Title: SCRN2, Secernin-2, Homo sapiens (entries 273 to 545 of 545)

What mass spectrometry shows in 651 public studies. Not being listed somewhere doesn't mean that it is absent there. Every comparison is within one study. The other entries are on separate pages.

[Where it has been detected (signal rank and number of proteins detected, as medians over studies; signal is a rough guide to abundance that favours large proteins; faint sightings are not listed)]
- 1321N1 cells [no. 4500 of 11000 (1 study)]
- A549-ACE2 cells [no. 3300 of 5700 (1 study)]
- colorectal cancer organoids [no. 3500 of 6300 (2 studies, 3300 to 3600)]
- TT cells [no. 3900 of 8100 (1 study)]
- peripheral blood mononuclear cells [no. 3400 of 6100 (4 studies, 2700 to 4000)]
- patient-derived tumoroids [no. 3600 of 6600 (1 study)]
- dermal microvascular endothelial cells [no. 3600 of 6700 (2 studies, 3200 to 4000)]
- EGI-1 cells [no. 3300 of 5800 (1 study)]
- iPSC-derived neuronal cells [no. 3900 of 7600 (1 study)]
- H1299 cells [no. 3800 of 7500 (2 studies, 2600 to 5100)]
- iPSC-derived retinal pigment epithelium [no. 3900 of 7600 (1 study)]
- iPSC-derived macrophages [no. 3800 of 7200 (2 studies, 3600 to 3900)]
- THP-1 cells [no. 3500 of 6200 (3 studies, 3100 to 4700)]
- telencephalic organoids [no. 3400 of 5900 (1 study)]
- BJ-5ta cells [no. 3600 of 6400 (1 study)]
- HFFF2 cells (Homo sapiens with Human betaherpesvirus 5) [no. 3700 of 6800 (1 study)]
- giant cell tumor of bone cells [no. 3800 of 7000 (1 study)]
- granulosa cells [no. 3400 of 5700 (1 study)]
- DKFZ-BT66 cells [no. 3400 of 5700 (1 study)]
- dermal lymphatic endothelial cells [no. 3100 of 4600 (1 study)]
- MCF-7 cells [no. 3900 of 7600 (10 studies, middle half 3400 to 4500)]
- cultured breast cell line [no. 3800 of 6900 (1 study)]
- colon cancer cells [no. 3500 of 6100 (1 study)]
- SUM159PT cells [no. 3400 of 5600 (1 study)]
- SH-SY5Y cells [no. 4000 of 8000 (10 studies, middle half 3800 to 4800)]
- glioblastoma cells [no. 3700 of 6800 (4 studies, 1500 to 5900)]
- MEG-01 cells [no. 3900 of 7300 (2 studies, 3000 to 4800)]
- LGG275 astrocytoma cells [no. 3300 of 5300 (1 study)]
- gingival fibroblasts (Homo sapiens with Human alphaherpesvirus 1) [no. 3300 of 5200 (1 study)]
- EBC-1 cells [no. 3800 of 7100 (1 study)]
- AML cells [no. 3500 of 5700 (2 studies, 2300 to 4600)]
- HPAF-II cells [no. 3200 of 4900 (1 study)]
- NALM-6 cells [no. 4200 of 8100 (1 study)]
- cortical organoids [no. 3400 of 5400 (2 studies, 3300 to 3500)]
- HEK293 cells [no. 3900 of 7200 (19 studies, middle half 3400 to 4400)]
- KBM-7 cells [no. 4000 of 7500 (1 study)]
- U937 cells [no. 3800 of 6800 (2 studies, 3300 to 4400)]
- MDA-MB-231 cells [no. 3800 of 6700 (10 studies, middle half 2800 to 4500)]
- iPS cells [no. 3900 of 7100 (2 studies, 2900 to 5000)]
- lymphoma cell lines [no. 4500 of 9100 (1 study)]
- OCI-Ly1 cells [no. 4200 of 7900 (1 study)]
- DLD-1 cells [no. 4100 of 7800 (4 studies, 1700 to 4400)]
- midbrain organoids [no. 3700 of 6300 (1 study)]
- NIH:OVCAR-3 cells [no. 3300 of 4900 (1 study)]
- CD4+CCR6+ T cells [no. 3300 of 5000 (1 study)]
- trophectoderm-like cells [no. 4400 of 8600 (1 study)]
- peripheral blood leukemia cells [no. 3600 of 5800 (1 study)]
- SW620 cells [no. 3900 of 6800 (3 studies, 2900 to 4200)]
- T47D cells [no. 3800 of 6400 (2 studies, 3100 to 4500)]
- AMO-1 cells [no. 3500 of 5300 (1 study)]
- JeKo-1 cells [no. 3600 of 5500 (1 study)]
- A549-ACE2 cells (Homo sapiens with Severe acute respiratory syndrome coronavirus 2) [no. 3700 of 6000 (2 studies, 3100 to 4400)]
- iPSC-derived endothelial cells [no. 4000 of 6700 (1 study)]
- K029A cells [no. 3800 of 6300 (1 study)]
- PNT1A cells [no. 3500 of 5300 (1 study)]
- HPNE cells [no. 3400 of 4900 (1 study)]
- testis [no. 3700 of 5700 (1 study)]
- osteosarcoma cells [no. 4100 of 7100 (1 study)]
- KM12SM cells [no. 4000 of 6700 (1 study)]
- Huh7 cells [no. 4300 of 7700 (4 studies, 3100 to 6500)]
- Flp-In T-REx 293 cells [no. 4500 of 8300 (1 study)]
- pancreatic cancer cells [no. 4200 of 7000 (2 studies, 3600 to 4800)]
- LX-2 cells [no. 4300 of 7300 (2 studies, 4000 to 4500)]
- ME-1 cells [no. 3800 of 5800 (1 study)]
- kidney tubular epithelial cells [no. 4800 of 9200 (1 study)]
- aortic smooth muscle cells [no. 3700 of 5300 (1 study)]
- U-87 MG cells [no. 4500 of 7900 (2 studies, 3500 to 5500)]
- endothelial colony forming cells [no. 4600 of 8300 (1 study)]
- GSC456 glioblastoma stem cells [no. 4300 of 7000 (1 study)]
- K562 cells [no. 4400 of 7400 (6 studies, 3100 to 5300)]
- HepG2 cells [no. 4600 of 8200 (7 studies, 2400 to 5700)]
- Calu-3 cells (Homo sapiens with Severe acute respiratory syndrome coronavirus 2) [no. 4500 of 7500 (2 studies, 4100 to 4800)]
- MDA-MB-231-LM2 cells [no. 3900 of 5600 (1 study)]
- MV4-11 cells [no. 4700 of 8400 (2 studies, 4300 to 5100)]
- OVCAR-3 cells [no. 4800 of 8700 (2 studies)]
- cancer cell lines [no. 4400 of 7300 (1 study)]
- GAMG cells [no. 4500 of 7400 (1 study)]
- SK-MEL-147 cells [no. 4700 of 8000 (1 study)]
- Kasumi-1 cells [no. 4000 of 5900 (1 study)]
- differentiated neural progenitor cells [no. 4000 of 5900 (1 study)]
- iPSC-derived microglia [no. 4200 of 6500 (1 study)]
- iPSC-derived astrocytes [no. 4400 of 6900 (3 studies, 3700 to 4400)]
- lung endothelial cells [no. 4900 of 8500 (1 study)]
- SK-N-BE(2) cells [no. 4600 of 7600 (1 study)]
- blood outgrowth endothelial cells [no. 4800 of 8300 (1 study)]
- SNU-C5 cells (Homo sapiens with Escherichia coli) [no. 5100 of 9100 (1 study)]
- EA.hy926 cells [no. 4700 of 7900 (2 studies, 4600 to 4800)]
- iPSC-derived cardiac cells [no. 4400 of 6800 (1 study)]
- kidney endothelial cells [no. 4900 of 8500 (1 study)]
- iPSC-derived neural cells [no. 4900 of 8300 (1 study)]
- induced neurons [no. 4700 of 7600 (3 studies, 4100 to 6200)]
- BT-474 cells [no. 4800 of 8000 (2 studies, 3400 to 6200)]
- JHOC-5 cells [no. 4500 of 6900 (2 studies, 3300 to 5600)]
- KCNR cells [no. 5000 of 8700 (1 study)]
- KM12C cells [no. 4500 of 6800 (1 study)]
- SW1990 cells [no. 4500 of 7000 (1 study)]
- metastatic pancreatic ductal adenocarcinoma tumor [no. 4500 of 7000 (1 study)]
- SNU-C5 cells [no. 4900 of 8000 (1 study)]
- induced pluripotent stem cells [no. 4800 of 7800 (9 studies, middle half 4500 to 5000)]
- valve interstitial cells [no. 4800 of 7600 (1 study)]
- QBI-293 cells [no. 4600 of 7000 (1 study)]
- HAP1 cells [no. 4900 of 7900 (2 studies, 3400 to 6400)]
- SK-MEL-2 cells [no. 4500 of 6600 (1 study)]
- RKO cells [no. 4700 of 7300 (3 studies, 3600 to 4900)]
- fibroblasts (Homo sapiens with Murine respirovirus) [no. 4700 of 7300 (1 study)]
- fibroblasts [no. 4800 of 7300 (1 study)]
- NCI-H1975 cells [no. 5000 of 7900 (1 study)]
- VCaP cells [no. 4700 of 7100 (1 study)]
- aortic endothelial cells [no. 5200 of 8600 (1 study)]
- head and neck squamous cell carcinoma tumor [no. 5400 of 9200 (1 study)]
- iPSC-derived neurons [no. 4900 of 7600 (2 studies, 4200 to 5700)]
- MAST109 cells [no. 5300 of 8700 (1 study)]
- gastric cancer cell lines [no. 4900 of 7500 (1 study)]
- embryonic stem cells [no. 5300 of 8900 (3 studies, 3100 to 5600)]
- COR-L24 cells [no. 5200 of 8500 (1 study)]
- Flp-In 293 cells [no. 5000 of 7700 (1 study)]
- mesangial cells [no. 4700 of 6800 (1 study)]
- RC-K8 cells [no. 5000 of 7800 (1 study)]
- hESC-derived organoids [no. 4800 of 7200 (1 study)]
- cardiac endothelial cells [no. 5200 of 8400 (1 study)]
- PANC-1 cells [no. 5200 of 8200 (2 studies)]
- prostate cancer cells [no. 5400 of 8400 (2 studies, 4200 to 6500)]
- cholangiocytes [no. 5100 of 7500 (1 study)]
- renal proximal tubular epithelial cells (Homo sapiens with BK polyomavirus) [no. 5100 of 7500 (1 study)]
- BE(2)-C cells [no. 5100 of 7400 (1 study)]
- MCF7 and T47D cells [no. 5100 of 7400 (1 study)]
- 1BR3-hTERT cells [no. 5100 of 7400 (1 study)]
- renal proximal tubular epithelial cells [no. 5200 of 7500 (1 study)]
- KYSE-270 cells [no. 5400 of 8300 (1 study)]
- HMC3 cells [no. 5500 of 8200 (1 study)]
- brain endothelial cells [no. 5600 of 8500 (1 study)]
- liver endothelial cells [no. 5600 of 8400 (1 study)]
- HEK293 Flp-In cells [no. 5600 of 8400 (1 study)]
- BLM cells [no. 5400 of 7700 (1 study)]
- JJN-3 cells [no. 5700 of 8400 (1 study)]
- NCI-H929 cells [no. 5800 of 8500 (1 study)]
- T-REx-293 cells [no. 6000 of 8900 (1 study)]
- foreskin fibroblasts [no. 6100 of 9000 (1 study)]
- embryoid bodies [no. 6300 of 9500 (1 study)]
- NCI-H660 cells [no. 6500 of 9500 (1 study)]

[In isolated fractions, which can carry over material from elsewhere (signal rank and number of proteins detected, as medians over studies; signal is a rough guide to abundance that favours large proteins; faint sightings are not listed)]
- breast adipose tissue, extracellular vesicles [no. 280 of 2300 (1 study)]
- LS1034 cells, culture medium [no. 710 of 5700 (1 study)]
- SW480 cells, culture medium [no. 780 of 5100 (1 study)]
- retina, lysis buffer extract [no. 1000 of 4400 (1 study)]
- retina, RIPA buffer extract [no. 1300 of 4600 (1 study)]

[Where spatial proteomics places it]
- cytosol [U2OS cells, HEK293 cells, SGBS adipocytes, SGBS preadipocytes, A549 cells]

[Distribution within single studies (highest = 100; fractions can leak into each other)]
- haematopoietic and lymphoid cancer cell lines 100, autonomic ganglia cancer cell lines 98, thyroid cancer cells 95, kidney cancer cell lines 93, down to urinary tract cancer cells 41
- T47D cells 100, HCC38 cells 53, MCF7 cells 48, HCC1143 cells 47, down to SUM149PT cells 34
- HCC1937 cells 100, MDA-MB-468 cells 96, MDA-MB-231 cells 94, HCC2157 cells 68, down to HCC1599 cells 47
- foreskin fibroblasts 100, embryoid bodies 74, embryonic stem cells 53
- A375 cells 100, SH-4 cells 43, SK-MEL-3 cells 32, RPMI-7951 cells 29, down to G-361 cells 22
- COG-LL-355h cells 100, TMD5 cells 81, PEER cells 72, TALL-104 cells 71, down to RCH-ACV cells 34
- TT cells 100, COR-L24 cells 48, KYSE-270 cells 27, SU.86.86 cells 8
- adipocytes 100, white adipose tissue 52, stromal vascular fraction 22
- PLC/PRF/5 cells 100, SNU-387 cells 82, HLF cells 55, HuH-1 cells 52, down to Hep3B cells 4
- A431 cells 100, LPS141 cells 94, NCI-H2030 cells 79, MCF7 cells 78, down to Jurkat cells 23
- PLC/PRF/5 cells 100, SNU-387 cells 81, HLF cells 55, HuH-1 cells 52, down to Hep3B cells 4

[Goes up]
- 22Rv1 prostate cancer cells vs benign RWPE-1 cells, both in MEM [human 22Rv1 prostate cancer cells vs human RWPE-1 benign prostate epithelial cells]: 2.7-fold (n=3)
- RTCB knockout vs non-targeting control, both pre-treated with interferon alpha [human A549 lung adenocarcinoma cells pre-treated with interferon alpha]: 2.9-fold (n=4)
- SARS-CoV-2 infection (24 h) vs mock [human Calu-3 cells]: 1.5-fold (n=3)
- Torin vs DMSO [cultured human cells (FamC set)]: 1.3-fold (n=4)
- rosiglitazone vs solvent control [adipocytes differentiated in culture from stromal vascular fraction cells of human subcutaneous adipose tissue]: 3.6-fold (n=7)
- embryoid bodies vs iPSCs [embryoid bodies differentiated from human hi12 iPSCs vs human hi12 induced pluripotent stem cells]: 1.7-fold (n=3)
- embryoid body differentiation vs undifferentiated stem cells [embryoid bodies differentiated from human H9 embryonic stem cells vs human H9 embryonic stem cells]: 1.3-fold (n=3)
- embryoid body differentiation vs undifferentiated stem cells [embryoid bodies differentiated from human HS980 embryonic stem cells vs human HS980 embryonic stem cells]: 1.4-fold (n=3)
- SDHA knockout vs control [human HEK293 cells]: 1.7-fold (n=3)
- PHD2 and GSTP1 double knockout vs control [human HT29 colorectal cancer cells]: 1.6-fold (n=3)
- MERS-CoV infection (24 h) vs mock [human Huh7 hepatoma cells]: 1.5-fold (n=3)
- day 7 vs day 0 of differentiation [human imBMEP-A immortalized bone marrow erythroid progenitor cells]: 2.7-fold (n=8)
- replicative senescent vs proliferative, both ATP-supplemented [NP-40-insoluble fraction of human IMR90 lung fibroblasts]: 1.5-fold (n=4)
- replicative senescent vs proliferative, both ATP-supplemented [NP-40-soluble fraction of human IMR90 lung fibroblasts]: 1.6-fold (n=4)
- replicative senescent vs proliferative [total lysate of human IMR90 lung fibroblasts]: 1.5-fold (n=4)
- Inflachromene (5 days) vs untreated [proliferative early-passage human IMR90 lung fibroblasts]: 1.8-fold (n=3)
- serum starvation (0.01% FBS, 1 day) vs complete medium [proliferative early-passage human IMR90 lung fibroblasts]: 1.9-fold (n=3)
- replicative senescence vs proliferative, both treated with 8 uM Bortezomib for 4 h [human IMR90 lung fibroblasts]: 1.5-fold (n=4)
- day 4 vs day 0 of neuronal differentiation [H9 human embryonic stem cells differentiating into induced neurons by NGN2 induction]: 1.4-fold (n=2)
- day 6 vs day 0 of neuronal differentiation [H9 human embryonic stem cells differentiating into induced neurons by NGN2 induction]: 1.4-fold (n=2)
- day 10 vs day 0 of neuronal differentiation [H9 human embryonic stem cells differentiating into induced neurons by NGN2 induction]: 1.3-fold (n=2)
- ATG12 knockout vs wild type [day-12 induced neurons derived from human H9 embryonic stem cells]: 1.3-fold (n=3)
- day 60 vs day 5 of maturation, wild type [human iPSC-derived cardiomyocytes]: 2.8-fold (n=3)
- day 60 vs day 5 of maturation, cTnC D65A mutant [human iPSC-derived cardiomyocytes]: 1.8-fold (n=3)
- day 17 of differentiation vs day 0 [human induced pluripotent stem cells differentiated into keratinocytes in culture]: 2.6-fold (n=5)
- day 10 of neuronal differentiation vs undifferentiated iPSCs [human KOLF2.1J iPSCs differentiated into neurons in culture]: 2.3-fold (n=5)
- day 21 of neuronal differentiation vs undifferentiated iPSCs [human KOLF2.1J iPSCs differentiated into neurons in culture]: 4.6-fold (n=5)
- day 28 of neuronal differentiation vs undifferentiated iPSCs [human KOLF2.1J iPSCs differentiated into neurons in culture]: 3.8-fold (n=5)
- basal-out suspension culture vs Matrigel culture, both in differentiation medium for 6 days [human jejunal enteroids derived from adult stem cells]: 2.2-fold (n=4)
- apical-out suspension culture vs Matrigel culture, both in differentiation medium for 6 days [human jejunal enteroids derived from adult stem cells]: 2.3-fold (n=4)
- TGF-β1 (10 days) vs untreated [human MCF10A cells]: 1.7-fold (n=2)
- palbociclib (7 days) vs DMSO, in serum-containing medium [human MDA-MB-231 breast cancer cells]: 1.4-fold (n=2)
- radioresistant OE33R vs parental radiosensitive OE33P [human OE33 oesophageal adenocarcinoma cells]: 2.8-fold (n=4)
- RMC-7977 (168 h) vs DMSO [human PANC-1 pancreatic cancer cells]: 1.6-fold (n=3)
- JWJ-01-306 (5 days) vs DMSO [human pancreatic ductal adenocarcinoma cells]: 1.5-fold (n=3)
- sotorasib plus JWJ-01-306 vs sotorasib alone (5 days) [human pancreatic ductal adenocarcinoma cells]: 1.5-fold (n=3)
- day 59 duct-like organoids vs day 13 pancreatic progenitors [pancreatic cells differentiated in vitro from human embryonic stem cell line HUES8]: 1.3-fold (n=3)
- 5 uM brequinar (7 days) vs DMSO [human PaTu-8902 pancreatic cancer cells]: 1.5-fold (n=3)
- PC3 prostate cancer cells vs benign RWPE-1 cells, both in MEM [human PC3 prostate cancer cells vs human RWPE-1 benign prostate epithelial cells]: 4.7-fold (n=3)
- day 8 vs day 0 of neuronal induction, 2D culture [human ReNcell neural stem cells differentiated into neurons]: 1.9-fold (n=2)
- day 18 vs day 0 of neuronal induction, 2D culture [human ReNcell neural stem cells differentiated into neurons]: 1.5-fold (n=2)
- palbociclib alone (enlarged) vs palbociclib plus Torin1 for 6 days [human RPE1 cells arrested in G1 with palbociclib]: 1.4-fold (n=3)
- FLCN knockout vs FLCN wild-type [human RPTEC/TERT1 renal proximal tubular epithelial cells]: quantified only in FLCN knockout (n=3)
- retinoic acid then retinoic acid plus TPA in 10% FBS for 6 days vs undifferentiated [human SH-SY5Y neuroblastoma cells]: 2-fold (n=3)
- retinoic acid then retinoic acid plus TPA in 3% FBS for 6 days vs undifferentiated [human SH-SY5Y neuroblastoma cells]: 2-fold (n=3)
- VZV infection (22 h) vs uninfected [human SK-N-BE2 neuroblastoma cells]: 1.7-fold (n=4)
- doxycycline-induced EWSR1-FLI1 knockdown vs untreated [human TC-32 Ewing sarcoma cells with doxycycline-inducible EWSR1-FLI1 shRNA]: 1.6-fold (n=3)
- Sjögren's syndrome dry eye vs healthy subjects [tear fluid collected on Schirmer strips from human adults]: 1.8-fold (n=6)
- early-onset Alzheimer's disease vs age-matched cognitively unimpaired younger controls [post-mortem middle temporal lobe grey matter from human donors]: 2-fold (n=11)
- DYRK1A inhibitor SM13797 (24 h) vs DMSO [human THP-1 cells]: 1.9-fold (n=3)
- 32 °C vs 37 °C in non-silencing control cells [human U-2 OS osteosarcoma cells]: 1.5-fold (n=4)
- etoposide-resistant WERI-ETOR vs parental WERI-RB1 [human WERI-RB1 retinoblastoma cells]: 2-fold (n=5)

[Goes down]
- CR-1-31-B (10 nM, 36 h) vs DMSO [human A375 melanoma cells]: 1.7-fold (n=4)
- adrenocortical tumour vs normal adrenal tissue [adrenal gland tissue from children]: 1.9-fold (n=32)
- term vs second trimester gestation [extracellular vesicles isolated from human amniotic fluid]: 2.5-fold (n=6)
- osteogenic induction for 14 days vs growth medium (day 0), control shRNA cells [human ASC/TERT1 adipose-derived mesenchymal stem cells carrying a control shRNA vector]: 1.6-fold (n=3)
- EBV infection (2 days) vs uninfected [primary B cells isolated from human peripheral blood and cultured]: 1.7-fold (n=3)
- EBV infection (4 days) vs uninfected [primary B cells isolated from human peripheral blood and cultured]: 2.7-fold (n=3)
- EBV infection (7 days) vs uninfected [primary B cells isolated from human peripheral blood and cultured]: 2.3-fold (n=3)
- EBV infection (14 days) vs uninfected [primary B cells isolated from human peripheral blood and cultured]: 1.9-fold (n=3)
- EBV infection (28 days) vs uninfected [primary B cells isolated from human peripheral blood and cultured]: 1.9-fold (n=3)
- triple-negative breast tumor vs matched adjacent non-tumor tissue [surgically resected breast tissue from patients with triple-negative breast cancer]: 3-fold (n=9)
- 96 h after BCR stimulation vs before stimulation [primary chronic lymphocytic leukemia B cells from peripheral blood of patients, cultured ex vivo]: 2.6-fold (n=6)
- colorectal cancer tumor vs adjacent normal tissue [colon tissue from colorectal cancer patients]: 1.7-fold (n=45)
- conversion into adipocyte-like cells vs non-converted fibroblasts [normal human dermal fibroblasts cultured in vitro]: 4.7-fold (n=6)
- STIL vs FOXJ1-negative epithelium [laser-microdissected epithelial cells from human fallopian tube lesions and high-grade serous carcinoma]: 1.8-fold (n=8)
- p53 signature vs FOXJ1-negative epithelium [laser-microdissected epithelial cells from human fallopian tube lesions and high-grade serous carcinoma]: 2.3-fold (n=5)
- invasive carcinoma vs FOXJ1-negative epithelium [laser-microdissected epithelial cells from human fallopian tube lesions and high-grade serous carcinoma]: 1.9-fold (n=6)
- BRG1 knockout after 8 months vs early time point [human HCT116 colorectal cancer cells]: 1.4-fold (n=2)
- AAV5 triple transfection (72 h) vs mock transfection [human FreeStyle 293-F (HEK293) suspension cells]: 4.9-fold (n=3)
- chronic heat stress 39 °C for 1 day vs 37 °C, wild type [human HEK293T cells]: 1.6-fold (n=3)
- chronic heat stress 39 °C for 4 days vs 37 °C, wild type [human HEK293T cells]: 1.7-fold (n=3)
- 10 µM DUBTAC A1 (48 h) vs DMSO [human Huh7 cells]: 1.6-fold (n=3)
- aneurysm tissue without thrombus vs control aorta [infrarenal abdominal aorta tissue from human adults]: 3-fold (n=5)
- lesional psoriasis skin vs healthy control skin [laser-microdissected inner epidermis (excluding stratum corneum) of human skin biopsies]: 1.7-fold (n=8)
- passage 0 vs day 17 of differentiation [human induced pluripotent stem cells differentiated into keratinocytes in culture]: 1.8-fold (n=5)
- day 7 of neuronal differentiation vs undifferentiated iPSCs [human KOLF2.1J iPSCs differentiated into neurons in culture]: 2.7-fold (n=5)
- day 4 of differentiation vs day 0 iPSCs [human Ff-I01 iPSCs differentiated into hepatocyte-like cells in 2D culture]: 1.8-fold (n=2)
- day 7 of differentiation vs day 0 iPSCs [human Ff-I01 iPSCs differentiated into hepatocyte-like cells in 2D culture]: 3.2-fold (n=3)
- day 9 of differentiation vs day 0 iPSCs [human Ff-I01 iPSCs differentiated into hepatocyte-like cells in 2D culture]: 2.1-fold (n=3)
- day 11 of differentiation vs day 0 iPSCs [human Ff-I01 iPSCs differentiated into hepatocyte-like cells in 2D culture]: 2.2-fold (n=3); this study has 2 more such comparisons
- erdafitinib-resistant vs parental [human JMSU1 bladder cancer cells]: 1.5-fold (n=3)
- activation for 18 h vs unstimulated [human Jurkat T cells]: 1.5-fold (n=3)
- chromophobe renal cell carcinoma tumour vs adjacent healthy kidney tissue [adjacent non-tumour kidney tissue from patients with chromophobe renal cell carcinoma]: 2.8-fold (n=10)
- hypoxia (1% O2, 48 h) then 5-day normoxic recovery vs normoxia at day 25 [iPSC-derived kidney organoids at day 25 of differentiation]: 1.7-fold (n=4)
- hepatocellular carcinoma tumor vs adjacent non-tumor tissue [liver tissue from patients with hepatocellular carcinoma]: 2.7-fold (n=124)
- lymphocyte-rich hepatocellular carcinoma vs adjacent normal tissue [formalin-fixed paraffin-embedded liver tissue from patients with hepatocellular carcinoma]: 1.6-fold (n=13)
- hepatocellular carcinoma tumor vs adjacent non-tumorous liver [immune cell-depleted cell pellets (tumor, hepatocyte and stromal cells) from liver tissue of patients with hepatocellular carcinoma]: 1.7-fold (n=29)
- severe alcohol-related hepatitis vs healthy liver [RIPA-soluble protein fraction of human liver tissue]: 1.5-fold (n=11)
- MALAT1 knockdown vs negative control [human LM3 hepatocellular carcinoma cells]: 2-fold (n=3)
- LNCaP prostate cancer cells vs benign RWPE-1 cells, both in MEM [human LNCaP prostate cancer cells vs human RWPE-1 benign prostate epithelial cells]: quantified only in RWPE-1 MEM (n=3)
- doxycycline-induced expanded PABPN1 (Ala16) vs vehicle [cytosolic fraction of human MB135 myoblasts with inducible PABPN1 Ala16]: 3.2-fold (n=3)
- PRLX-93936 (500 nM, 10 h) vs DMSO [human PANC-1 pancreatic cancer cells]: 1.5-fold (n=3)
- pancreatic ductal adenocarcinoma vs normal [formalin-fixed paraffin-embedded pancreas tissue from people]: 1.9-fold (n=9)
- long-term zinc treatment vs untreated [human PC-3 prostate cancer cells]: 2.1-fold (n=3)
- 48 h after enzymatic dissociation vs undissociated monolayer [human induced pluripotent stem cell-derived retinal pigment epithelium monolayers]: 1.3-fold (n=3)
- 7 days after wounding vs 1 day after wounding [full-thickness skin biopsies from leg wounds of healthy older adults]: 1.5-fold (n=14)
- 500 nM decitabine vs untreated [human SKOV3-IP1 ovarian cancer cells]: 1.7-fold (n=3)
- laminar shear stress vs static [human umbilical vein endothelial cells (HUVEC) cultured under flow or static conditions]: 1.6-fold (n=4)

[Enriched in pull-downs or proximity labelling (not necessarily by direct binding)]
- with hydroxylamine vs without hydroxylamine [acyl-biotin exchange pull-downs from human HEK293T cells]: quantified only in with hydroxylamine (n=2)

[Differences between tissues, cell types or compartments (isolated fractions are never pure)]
- primary adipocytes vs stromal vascular fraction [Homo sapiens]: 4.5-fold higher (n=7)
- nucleus vs cytosol, resting cells [Homo sapiens CD4+ T cells]: 2.9-fold lower (n=3)
- membrane/organelle fraction vs cytosol, resting cells [Homo sapiens CD4+ T cells]: 2.6-fold lower (n=3)
- isolated cerebral vessels vs bulk cortical tissue [cortical brain tissue of healthy adult humans]: 3.2-fold lower (n=4)
- foreskin fibroblasts vs HS980 embryonic stem cells [Homo sapiens]: 1.9-fold higher (n=3)
- nuclear fraction vs cytoplasmic fraction [Homo sapiens HEK293F cells]: quantified only in cytoplasm input (n=4)
- hepatic stellate cells vs hepatocytes [Homo sapiens]: 5.7-fold lower (n=3)
- HepG2 cells vs PH5CH hepatocytes [Homo sapiens]: 4.6-fold higher (n=3)
- HLE cells vs PH5CH hepatocytes [Homo sapiens]: 4.2-fold higher (n=3)
- KURAMOCHI vs CAOV3 cells [Homo sapiens]: 1.8-fold lower (n=6)
- liver sinusoidal endothelial cells vs hepatocytes [Homo sapiens]: 5.8-fold lower (n=3)
- MoVes vs small EVs [extracellular vesicles from human MDA-MB-231 breast cancer cells]: 2-fold lower (n=3)
- ductal organoids vs exocrine tissue [Homo sapiens]: 3.5-fold lower (n=2)
- whole adipose tissue vs stromal vascular fraction [Homo sapiens]: 2.3-fold higher (n=7)

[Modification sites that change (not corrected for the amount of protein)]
- T50 phosphorylation (Q96FV2): 10% serum (10 min) vs untreated [human cardiac myocytes (HCM) in culture]: 29-fold higher (n=4)
- T52 phosphorylation (Q96FV2): DYRK1B-SFB overexpression (doxycycline, 36 h) vs DYRK1B control line [human RPE1 epithelial cells]: 1.8-fold lower (n=2)